**Lipids in colonic mucosa of germ-free C57BL/6J mice**

Germ-free adult male C57BL/6J mice, housed in gnotobiotic isolators, were sampled without stress exposure. Their colonic mucosal scrapings were analysed by untargeted reversed-phase LC-MS in positive ion mode for later-eluting lipids, including glycerophospholipids, sphingolipids, sterols and acylcarnitines.

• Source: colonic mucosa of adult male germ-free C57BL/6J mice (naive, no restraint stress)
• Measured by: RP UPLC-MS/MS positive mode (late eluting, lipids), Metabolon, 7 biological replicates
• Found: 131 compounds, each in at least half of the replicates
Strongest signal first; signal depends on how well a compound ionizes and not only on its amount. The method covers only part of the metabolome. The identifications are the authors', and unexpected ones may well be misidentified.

LPC 16:0; LPC 18:0; PC 16:0/18:2; PC 16:0/18:1; LPC 18:1; LPE 18:0; PC 16:0/20:4; PC 18:0/18:2 (tentative); LPE 18:1; LPE P-16:0 (tentative); PC 16:0/16:1 (tentative); SM 34:1;O2; PC 18:0/20:4; PC 16:0/20:3 (tentative); LPC 18:2; PC 18:1/18:2 (tentative); LPE P-18:1 (tentative); LPE 16:0; PC 18:0/18:1; PC 18:2/18:2; Cer 18:1;O2/16:0; LPC 16:1 (tentative); PE P-16:0/20:4 (tentative); PE P-16:0/18:1 (tentative); LPE P-18:0 (tentative); PS 18:0_18:1.
LPC P-16:0 (tentative); PC 16:0/16:0; PC P-16:0/20:4 (tentative); PC 18:1_18:1; PC P-16:0/18:1 (tentative); PE 18:0/20:4; PC 16:0/22:6; PE P-18:1/18:1 (tentative); PE P-18:0/20:4 (tentative); Cholesterol; SM 18:0;O2/16:0 (tentative); PC P-16:0/18:2 (tentative); PC 14:0/16:0; PC 18:2/20:4 (tentative); LPE 18:2 (tentative); alpha-Tocopherol; PE 18:0/18:1; PE 18:0/18:2 (tentative); Cer 18:0;O2/16:0; PS 18:0_18:2; PE P-18:0/18:1; PE 18:1/20:4 (tentative); PI 18:0/20:4; PE P-16:0/18:2 (tentative); CAR 16:0; PE 16:0/18:1.
PE 16:0/20:4 (tentative); PE 18:1_18:1; PC 18:0/22:6; PC 18:1/22:6 (tentative); PC 14:0/20:4 (tentative); CAR 18:0; PE 18:1/18:2 (tentative); LPC 24:0; PC 16:0/18:0; PC P-16:0/16:0 (tentative); PS 18:0/20:4; PC P-16:0/16:1 (tentative); PG 16:0_18:1; Oleoyl ethanolamide; LPC 20:4 (tentative); SM 18:1;O2/16:0;O (tentative); PS 16:0_18:1; PI 16:0/20:4 (tentative); Cer 18:2;O2/16:0 (tentative); PC 18:2/18:3 (tentative); Cer 18:0;O3/16:0; CAR 18:1; SM 33:1;O2 (tentative); CAR 18:2 (tentative); SM 32:1;O2 (tentative); PE 16:0/22:6 (tentative).
Oleoylcholine; SM 34:2;O2 (tentative); LPC 18:3 (tentative); Linoleoylcholine (tentative); Phytosphingosine; Cer 18:1;O2/16:0;OH; Palmitoylcholine; LPE 20:4 (tentative); CAR 14:0; DG 18:2_18:2 (tentative); SM 18:1;O2/18:0; Sphinganine; Cer 17:1;O2/16:0 (tentative); PC 16:1/18:3 (tentative); PI 16:0/18:1 (tentative); PE 18:2/20:4 (tentative); Sphingosine; Cer 18:1;O2/14:0 or Cer 16:1;O2/16:0 (tentative); CAR 20:0 (tentative); PE 18:0/22:6 (tentative); Cholest-4-en-3-one; CAR 16:0;OH; CAR 10:0;OH; SM 36:0;O2 (tentative); PE 18:1/22:6 (tentative); CAR 20:4.
SM 35:1;O2; SM 42:2;O2 (tentative); CAR 18:1;OH; CAR 16:1 (tentative); SM 38:1;O2 (tentative); N-Oleoyl alanine; CAR 17:0 (tentative); Retinol; Cer 18:1;O2/18:0 (tentative); Desmosterol; CAR 14:1 (tentative): detected in 5 of 7; CAR 20:3 (tentative): detected in 4 of 7; Cer 20:1;O2/20:0 (tentative); CAR 22:0 (tentative); Cer 18:1;O2/17:0 (tentative); HexCer 18:1;O2/16:0: detected in 5 of 7; SM 42:3;O2 (tentative); CAR 24:0 (tentative): detected in 6 of 7; Stearoylcholine (tentative): detected in 6 of 7; SM 18:0;O2/14:0 (tentative); SM 18:1;O2/22:0 (tentative); CAR 22:1 (tentative): detected in 5 of 7; Cer t18:0/18:0 (tentative): detected in 6 of 7; PE 16:0/16:0 (tentative); PC 18:3_18:3 (tentative): detected in 6 of 7; Heme: detected in 6 of 7.
Bilirubin: detected in 4 of 7.

LPC 16:0 and LPC 18:0 lead, followed by diacyl phosphatidylcholines with 16:0 and unsaturated C18 or C20:4 chains. Ceramide and sphingomyelin species with 16:0 chains, and ethanolamine plasmalogens, are well represented.